== aaeR (HTH-type transcriptional activator AaeR) in Escherichia coli ==

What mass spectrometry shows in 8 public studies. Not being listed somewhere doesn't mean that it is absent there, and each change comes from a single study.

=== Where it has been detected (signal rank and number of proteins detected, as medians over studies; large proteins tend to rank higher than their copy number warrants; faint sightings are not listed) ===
* cultured cells [#1300 of 2300 (6 studies, 670 to 1800)]
* biofilm [#1400 of 2400 (1 study)]

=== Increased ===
* nitroxoline-resistant mutant M1 vs wild type — Escherichia coli ATCC 25922 grown to early stationary phase in Mueller-Hinton broth — 1.8× (n=4)
* nitroxoline-resistant mutant M10 vs wild type — Escherichia coli ATCC 25922 grown to early stationary phase in Mueller-Hinton broth — 2.2× (n=4)

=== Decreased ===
* 5x rnpA49 amplification vs rnpA49 parent, both at 40 C — Escherichia coli K-12 MG1655 cultures — 1.3× (n=2)